**Protein content of pooled type 1 fibres from human vastus lateralis before sprint interval training (placebo group) [1-209 of 1884]**

Muscle biopsies were taken from the vastus lateralis of young men before a three-week sprint interval training programme, in the group that received placebo rather than vitamin C and E. Single fibres were isolated, typed by western blot for myosin heavy chain isoform and pooled into type 1 (slow-twitch) samples before label-free data-independent mass spectrometry. Type 1 fibres rely mostly on oxidative metabolism and express the slow myosin MYH7 with slow troponin isoforms.

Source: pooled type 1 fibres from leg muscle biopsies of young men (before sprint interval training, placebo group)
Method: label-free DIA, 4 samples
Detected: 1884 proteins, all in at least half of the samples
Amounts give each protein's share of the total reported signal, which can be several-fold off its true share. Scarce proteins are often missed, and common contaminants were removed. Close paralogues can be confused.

| Rank | Gene name | Amount (%) |
| --- | --- | --- |
| 1 | MYH7 | 21 |
| 2 | MB | 16 |
| 3 | ACTA1 | 7.8 |
| 4 | MYL3 | 3.8 |
| 5 | CKM | 3 |
| 6 | CA3 | 2.3 |
| 7 | TNNT1 | 1.9 |
| 8 | MYL2 | 1.5 |
| 9 | GAPDH | 1.1 |
| 10 | ALDOA | 1.1 |
| 11 | TNNI1 | 1 |
| 12 | MYL1 | 1 |
| 13 | TPM1 | 0.99 |
| 14 | TPM2 | 0.96 |
| 15 | ACTN2 | 0.72 |
| 16 | TPM3 | 0.63 |
| 17 | TPI1 | 0.59 |
| 18 | FHL1 | 0.59 |
| 19 | TNNC1 | 0.55 |
| 20 | PYGM | 0.49 |
| 21 | ATP5F1A | 0.49 |
| 22 | CRYAB | 0.45 |
| 23 | SLC25A4 | 0.42 |
| 24 | MYBPC1 | 0.41 |
| 25 | HSPB1 | 0.39 |
| 26 | PKM | 0.38 |
| 27 | CKMT2 | 0.38 |
| 28 | MYL5 | 0.35 |
| 29 | PGK1 | 0.33 |
| 30 | PDLIM5 | 0.32 |
| 31 | FLNC | 0.31 |
| 32 | TTN | 0.3 |
| 33 | FABP3 | 0.28 |
| 34 | ATP5F1B | 0.27 |
| 35 | IDH2 | 0.23 |
| 36 | DES | 0.23 |
| 37 | MYOM2 | 0.22 |
| 38 | CASQ1 | 0.22 |
| 39 | ENO3 | 0.21 |
| 40 | HSPB6 | 0.21 |
| 41 | PEBP1 | 0.19 |
| 42 | HSPA8 | 0.19 |
| 43 | MDH1 | 0.19 |
| 44 | GOT1 | 0.18 |
| 45 | MYOT | 0.18 |
| 46 | NEB | 0.17 |
| 47 | EEF1A2 | 0.17 |
| 48 | CYCS | 0.17 |
| 49 | PGAM2 | 0.17 |
| 50 | MDH2 | 0.16 |
| 51 | LDB3 | 0.16 |
| 52 | AK1 | 0.15 |
| 53 | MYL11 | 0.14 |
| 54 | ATP2A2 | 0.14 |
| 55 | MYL6B | 0.13 |
| 56 | ACO2 | 0.13 |
| 57 | PDLIM3 | 0.13 |
| 58 | MYOZ1 | 0.13 |
| 59 | COX4I1 | 0.12 |
| 60 | HSPA1A/HSPA1B | 0.11 |
| 61 | MYH6 | 0.11 |
| 62 | TUBB4B | 0.11 |
| 63 | MYH3 | 0.11 |
| 64 | UQCRC2 | 0.11 |
| 65 | MYH2 | 0.1 |
| 66 | COX7A1 | 0.1 |
| 67 | MYOM1 | 0.091 |
| 68 | PGM1 | 0.09 |
| 69 | COX5A | 0.088 |
| 70 | PRDX6 | 0.085 |
| 71 | GOT2 | 0.084 |
| 72 | ATP2A1 | 0.083 |
| 73 | TUBA4A | 0.082 |
| 74 | SOD1 | 0.081 |
| 75 | KLHL41 | 0.079 |
| 76 | UQCRC1 | 0.079 |
| 77 | ACTB | 0.072 |
| 78 | MYH1 | 0.072 |
| 79 | MT-CO2 | 0.072 |
| 80 | LDHA | 0.07 |
| 81 | PRDX2 | 0.069 |
| 82 | PFKM | 0.069 |
| 83 | CFL2 | 0.067 |
| 84 | UQCRFS1 | 0.067 |
| 85 | ATP5F1C | 0.066 |
| 86 | NME1 | 0.065 |
| 87 | ACADVL | 0.064 |
| 88 | AGL | 0.063 |
| 89 | IGHG1 | 0.063 |
| 90 | UBB/UBC/RPS27A/… | 0.062 |
| 91 | CYC1 | 0.062 |
| 92 | FBP2 | 0.061 |
| 93 | GRHPR | 0.06 |
| 94 | HADHA | 0.059 |
| 95 | CS | 0.058 |
| 96 | HBD | 0.057 |
| 97 | SVIL | 0.055 |
| 98 | TF | 0.054 |
| 99 | XIRP2 | 0.054 |
| 100 | ACTN4 | 0.054 |
| 101 | ATP5PF | 0.053 |
| 102 | APOA1 | 0.053 |
| 103 | SMPX | 0.052 |
| 104 | CYB5R1 | 0.052 |
| 105 | GPI | 0.052 |
| 106 | VDAC1 | 0.051 |
| 107 | ENO1 | 0.05 |
| 108 | AKR1A1 | 0.05 |
| 109 | NDUFS4 | 0.049 |
| 110 | ANXA6 | 0.049 |
| 111 | MYOM3 | 0.048 |
| 112 | HSPB7 | 0.048 |
| 113 | USP17L1 | 0.048 |
| 114 | GSTM2 | 0.048 |
| 115 | COX6C | 0.047 |
| 116 | CSRP3 | 0.046 |
| 117 | DBI | 0.046 |
| 118 | SOD2 | 0.046 |
| 119 | SH3BGR | 0.045 |
| 120 | CKB | 0.045 |
| 121 | MYH13 | 0.044 |
| 122 | GATD3 | 0.044 |
| 123 | COX6B1 | 0.044 |
| 124 | ACOT2 | 0.044 |
| 125 | SLC25A3 | 0.043 |
| 126 | MYH4 | 0.042 |
| 127 | AKR1B1 | 0.042 |
| 128 | AMPD1 | 0.042 |
| 129 | ATP5PB | 0.042 |
| 130 | TRIM72 | 0.042 |
| 131 | HSP90AB1 | 0.041 |
| 132 | SLC25A12 | 0.041 |
| 133 | IGKC | 0.041 |
| 134 | ESD | 0.04 |
| 135 | APOBEC2 | 0.04 |
| 136 | GIPC1 | 0.04 |
| 137 | COL6A3 | 0.04 |
| 138 | CYB5R3 | 0.039 |
| 139 | GSTP1 | 0.039 |
| 140 | CISD1 | 0.039 |
| 141 | BIN1 | 0.039 |
| 142 | ATP5MF | 0.038 |
| 143 | NDUFB10 | 0.038 |
| 144 | YWHAE | 0.038 |
| 145 | NDUFA8 | 0.038 |
| 146 | H4C1 | 0.038 |
| 147 | LGALS1 | 0.037 |
| 148 | PRDX3 | 0.037 |
| 149 | CASQ2 | 0.037 |
| 150 | BAG3 | 0.037 |
| 151 | ATP5PO | 0.037 |
| 152 | NDUFS1 | 0.037 |
| 153 | VDAC2 | 0.036 |
| 154 | PARK7 | 0.036 |
| 155 | SYNPO2 | 0.036 |
| 156 | ANKRD2 | 0.035 |
| 157 | SERPINA1 | 0.035 |
| 158 | UQCR10 | 0.035 |
| 159 | PDHA1 | 0.034 |
| 160 | S100A8 | 0.033 |
| 161 | PRDX5 | 0.033 |
| 162 | HSDL2 | 0.033 |
| 163 | MYH8 | 0.033 |
| 164 | NNT | 0.033 |
| 165 | NDUFS3 | 0.033 |
| 166 | HADH | 0.033 |
| 167 | XIRP1 | 0.033 |
| 168 | HADHB | 0.033 |
| 169 | EIF5A | 0.032 |
| 170 | S100A9 | 0.032 |
| 171 | OGDH | 0.032 |
| 172 | DECR1 | 0.032 |
| 173 | UGP2 | 0.032 |
| 174 | DLST | 0.032 |
| 175 | TNNC2 | 0.032 |
| 176 | PRDX1 | 0.032 |
| 177 | CA1 | 0.032 |
| 178 | ECI1 | 0.031 |
| 179 | SYNM | 0.031 |
| 180 | NDUFB11 | 0.03 |
| 181 | VDAC3 | 0.03 |
| 182 | ACAT1 | 0.03 |
| 183 | MACROD1 | 0.03 |
| 184 | PLEC | 0.029 |
| 185 | SUCLG1 | 0.029 |
| 186 | NDUFV1 | 0.029 |
| 187 | MYOZ2 | 0.028 |
| 188 | COL1A1 | 0.028 |
| 189 | NDUFA7 | 0.028 |
| 190 | AK3 | 0.028 |
| 191 | TXN | 0.028 |
| 192 | ANXA5 | 0.028 |
| 193 | ENO2 | 0.028 |
| 194 | MT-CYB | 0.027 |
| 195 | RTN4 | 0.027 |
| 196 | UQCRH | 0.027 |
| 197 | NDRG2 | 0.027 |
| 198 | SPTB | 0.027 |
| 199 | NDUFS2 | 0.027 |
| 200 | BLVRB | 0.027 |
| 201 | NDUFA4 | 0.027 |
| 202 | DLD | 0.027 |
| 203 | HSPE1 | 0.027 |
| 204 | HSPA6 | 0.027 |
| 205 | GLO1 | 0.027 |
| 206 | ACSL1 | 0.026 |
| 207 | UQCRB | 0.026 |
| 208 | GPD1 | 0.026 |
| 209 | DNM2 | 0.026 |

The most abundant proteins are the slow myosin heavy chain MYH7, myoglobin and skeletal actin, and the slow troponins TNNT1 and TNNI1 also rank high, as expected for oxidative type 1 fibres. Hemoglobin and albumin rank high because blood and interstitial fluid cling to dissected fibres, so their levels do not reflect fibre content.